## Wbp11 (WW domain-binding protein 11), Mus musculus (entries 1 to 158 of 317)

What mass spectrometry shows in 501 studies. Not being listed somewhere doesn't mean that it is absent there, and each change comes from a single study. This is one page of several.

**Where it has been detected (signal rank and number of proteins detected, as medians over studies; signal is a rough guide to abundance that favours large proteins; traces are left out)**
MH22a cells [no. 710 of 6300 (1 study)]
blood progenitor cells [no. 840 of 8300 (1 study)]
B16 cells [no. 790 of 5600 (1 study)]
posterior presomitic mesoderm [no. 920 of 7400 (1 study)]
induced regulatory T cells [no. 660 of 3800 (1 study)]
anterior presomitic mesoderm [no. 950 of 7500 (1 study)]
lung tumor-derived cells [no. 470 of 1800 (1 study)]
forebrain excitatory neurons [no. 760 of 4700 (1 study)]
E0771 cells [no. 860 of 6000 (1 study)]
embryo head [no. 960 of 7400 (1 study)]
somites [no. 980 of 7500 (1 study)]
round spermatids [no. 890 of 6100 (2 studies, 670 to 1100)]
Neuro-2a cells [no. 990 of 6900 (3 studies, 880 to 1400)]
spleen B cells [no. 930 of 5900 (2 studies, 880 to 970)]
colon epithelium (Mus musculus with Citrobacter rodentium) [no. 970 of 6300 (1 study)]
spermatogonia [no. 950 of 5900 (2 studies, 700 to 1200)]
activated B cells [no. 1100 of 7800 (2 studies, 810 to 1400)]
LLC cells [no. 950 of 5500 (1 study)]
lymph node T cells [no. 1100 of 7000 (1 study)]
primary neurons [no. 1300 of 9200 (1 study)]
B16-F10 cells [no. 1200 of 7400 (1 study)]
B cells [no. 1100 of 6000 (3 studies, 920 to 1600)]
spermatocytes [no. 1200 of 7000 (1 study)]
Th2 cells [no. 1200 of 7200 (2 studies, 1200 to 1300)]
naive CD8+ T cells [no. 1000 of 4700 (2 studies, 920 to 1100)]
thymus [no. 1400 of 7800 (3 studies, 1200 to 1700)]
hepatoma cells [no. 1500 of 8600 (1 study)]
Th17 cells [no. 1100 of 4600 (2 studies, 770 to 1400)]
Renca cells [no. 490 of 920 (1 study)]
lung adenocarcinoma cells [no. 1200 of 5500 (1 study)]
leukemia stem cells [no. 1300 of 6100 (2 studies, 990 to 1600)]
CGR8 cells [no. 1300 of 6000 (1 study)]
BMA3.1A7 cells [no. 1300 of 5500 (1 study)]
lineage-negative bone marrow cells [no. 1100 of 4000 (1 study)]
blastocyst [no. 1100 of 4400 (3 studies, 1000 to 1800)]
CD8+ T cells [no. 1400 of 6600 (13 studies, middle half 1200 to 1500)]
marginal zone B cells [no. 1200 of 4900 (1 study)]
skin fibroblasts [no. 1300 of 5400 (1 study)]
activated splenocytes [no. 1200 of 5000 (1 study)]
naive CD4+ T cells [no. 1000 of 3500 (4 studies, 870 to 1300)]
splenic marginal zone B cells [no. 1200 of 4900 (1 study)]
Hoxb8-FL cells [no. 890 of 2600 (1 study)]
neural retina [no. 1400 of 6200 (2 studies, 1100 to 1700)]
spinal cord neural stem cells [no. 1300 of 5400 (1 study)]
skeletal muscle [no. 1400 of 6500 (3 studies, 1400 to 2200)]
J774A.1 cells [no. 1400 of 5900 (1 study)]
microglia [no. 1400 of 6100 (8 studies, middle half 1200 to 1900)]
mIMCD-3 cells [no. 1300 of 5100 (2 studies)]
orthotopic ovarian tumor [no. 560 of 930 (1 study)]
cancer-associated fibroblasts [no. 1400 of 5500 (1 study)]
neocortex [no. 1300 of 5100 (1 study)]
neural progenitor cells [no. 1300 of 4600 (2 studies, 1100 to 1400)]
head [no. 1400 of 5800 (1 study)]
activated CD4+ T cells [no. 1300 of 4600 (2 studies, 1200 to 1300)]
gastruloids [no. 1300 of 5000 (1 study)]
inhibitory forebrain neurons [no. 1200 of 3800 (1 study)]
blood myeloid cells [no. 1500 of 6000 (1 study)]
pancreatic cancer cells [no. 1600 of 7100 (1 study)]
CD4+ T cells [no. 1500 of 6600 (8 studies, middle half 1500 to 1600)]
bone marrow pro/pre-B cells [no. 1200 of 4200 (1 study)]
colon (Mus musculus with Citrobacter rodentium) [no. 1300 of 4700 (1 study)]
fibroblasts [no. 1500 of 6400 (2 studies, 1400 to 1700)]
kidney medullary cells [no. 1200 of 4200 (1 study)]
mast cells [no. 1600 of 6600 (1 study)]
bone marrow inflammatory monocytes [no. 1600 of 6700 (1 study)]
liver sinusoidal endothelial cells [no. 1600 of 6500 (1 study)]
pluripotent stem cells [no. 1600 of 7000 (1 study)]
embryo [no. 1500 of 5700 (1 study)]
podocytes [no. 1700 of 7400 (1 study)]
muscle satellite cells [no. 1000 of 2700 (1 study)]
KPK cells [no. 1200 of 3700 (1 study)]
embryonic stem cells [no. 1400 of 4900 (26 studies, middle half 1200 to 1600)]
embryonic cerebral cortex [no. 1600 of 6200 (2 studies, 1400 to 1800)]
lung fibroblasts [no. 1700 of 7100 (1 study)]
tenocytes [no. 1600 of 6200 (1 study)]
Ba/F3 cells [no. 1400 of 4900 (3 studies, 1300 to 1700)]
femur [no. 1600 of 6200 (1 study)]
neural stem cells [no. 1300 of 4000 (3 studies, 940 to 1700)]
pre-B cells [no. 1100 of 3000 (2 studies, 1000 to 1200)]
CLU177 cells [no. 1300 of 4100 (1 study)]
spinal cord macrophages [no. 1900 of 8400 (1 study)]
peritoneal exudate cells [no. 1500 of 4700 (1 study)]
glomeruli [no. 2100 of 9700 (1 study)]
cardiac outflow tract [no. 1700 of 6200 (1 study)]
spleen [no. 1700 of 6600 (11 studies, middle half 1400 to 2600)]
hematopoietic stem cells [no. 1500 of 5100 (2 studies, 1100 to 2000)]
oocytes [no. 1500 of 4700 (2 studies, 980 to 2000)]
cerebellum [no. 1700 of 6000 (7 studies, 1200 to 2900)]
natural killer cells [no. 1500 of 4600 (2 studies, 970 to 2000)]
MutuDC cells [no. 1800 of 6400 (1 study)]
KP-1 cells [no. 1300 of 3600 (1 study)]
muscle stem cells [no. 1700 of 5900 (2 studies, 1600 to 1800)]
primary myoblasts [no. 1600 of 5000 (2 studies)]
IMG microglial cells [no. 2000 of 7700 (2 studies, 1300 to 2700)]
cortical projection neurons [no. 850 of 1400 (1 study)]
T cells [no. 1800 of 6100 (3 studies, 1000 to 1900)]
LM3 cells [no. 1700 of 5800 (1 study)]
mini-oocytes [no. 1800 of 6000 (1 study)]
retina [no. 1500 of 4500 (12 studies, middle half 1100 to 1900)]
intestine [no. 2000 of 7600 (3 studies, 1500 to 2500)]
cytotoxic T cells [no. 1900 of 6600 (5 studies, 1500 to 2000)]
cortical cultures [no. 760 of 1100 (1 study)]
NIH-3T3 cells [no. 1600 of 4900 (7 studies, 1100 to 2700)]
AML cells [no. 1800 of 5600 (1 study)]
cortical neurons [no. 1800 of 5800 (6 studies, 650 to 2900)]
bone marrow monocytes [no. 1500 of 4100 (1 study)]
olfactory bulb [no. 1700 of 5200 (2 studies, 1400 to 2000)]
RIL-175 cells [no. 1000 of 1900 (1 study)]
pelvis [no. 1900 of 6100 (1 study)]
small cell lung cancer cells [no. 1800 of 5700 (1 study)]
preMegE bone marrow progenitors [no. 1600 of 4200 (1 study)]
immortalized bone marrow-derived macrophages [no. 1800 of 5100 (3 studies, 1500 to 1900)]
immortalized macrophages [no. 1700 of 4900 (1 study)]
intestinal epithelial cells [no. 2100 of 7300 (1 study)]
preCFU-E bone marrow progenitors [no. 1700 of 4400 (1 study)]
dentate gyrus granule cell layer [no. 1500 of 3700 (1 study)]
intestinal organoids [no. 1700 of 4600 (3 studies, 1700 to 2000)]
lung tumor [no. 1800 of 5000 (2 studies, 1000 to 2500)]
ML-1 cells [no. 2100 of 7000 (1 study)]
tail tendon [no. 1200 of 2300 (1 study)]
ovary [no. 2100 of 6900 (2 studies, 1800 to 2400)]
pancreatic cancer organoids [no. 1800 of 5100 (1 study)]
kidney glomerulus [no. 2400 of 8800 (1 study)]
mammary tumor cells [no. 1400 of 2800 (2 studies, 1200 to 1600)]
Hepa 1-6 cells [no. 2100 of 6100 (2 studies, 1700 to 2400)]
cortical neurons (Mus musculus with West Nile virus) [no. 1800 of 4800 (1 study)]
RAW264.7 cells [no. 1900 of 5100 (4 studies, 1200 to 2600)]
peritoneal mast cells [no. 1800 of 4700 (1 study)]
neuroblastoma tumor [no. 2400 of 8200 (2 studies, 2400 to 2500)]
AML12 cells [no. 1700 of 4100 (3 studies, 1300 to 2500)]
aorta [no. 1900 of 4800 (1 study)]
testis [no. 2100 of 5900 (7 studies, 1400 to 2500)]
embryonic fibroblasts [no. 2100 of 5900 (22 studies, middle half 1600 to 2600)]
ileum [no. 2100 of 6100 (1 study)]
distal colon [no. 2100 of 6000 (1 study)]
forearm bone [no. 2200 of 6400 (1 study)]
proximal colon [no. 2100 of 5900 (1 study)]
astrocytes [no. 2300 of 6800 (2 studies, 2200 to 2400)]
cortical GFP-negative cells [no. 1700 of 3900 (2 studies, 1600 to 1900)]
brain endothelial cells [no. 1900 of 4900 (4 studies, 1900 to 3000)]
glomerulus [no. 2200 of 6200 (4 studies, 2100 to 3700)]
hematopoietic progenitor cells [no. 2300 of 6600 (1 study)]
spleen T cells [no. 1600 of 3300 (1 study)]
hepatocytes [no. 2300 of 6600 (3 studies, 1600 to 2500)]
Hoxb8 progenitor cells [no. 2000 of 4800 (1 study)]
Hoxb8-derived macrophages [no. 2100 of 5100 (2 studies, 1800 to 2300)]
colon epithelial cells [no. 2000 of 4700 (5 studies, 1000 to 2600)]
forebrain [no. 2600 of 7600 (1 study)]
Pfa1 cells [no. 1900 of 4100 (1 study)]
bone marrow-derived macrophages [no. 2300 of 6200 (7 studies, 1200 to 3600)]
bone marrow neutrophils [no. 1900 of 4000 (3 studies, 1600 to 2600)]
macrophages [no. 2200 of 5500 (2 studies, 1900 to 2600)]
RAW264.7 cells (Mus musculus with Streptococcus suis) [no. 1600 of 2800 (1 study)]
bEnd.3 cells [no. 2200 of 5300 (2 studies, 1800 to 2600)]
jejunum [no. 2500 of 6700 (2 studies, 2400 to 2500)]
colon [no. 2600 of 7500 (5 studies, 1400 to 4200)]
sperm [no. 1600 of 2700 (1 study)]
muscle [no. 1800 of 3500 (1 study)]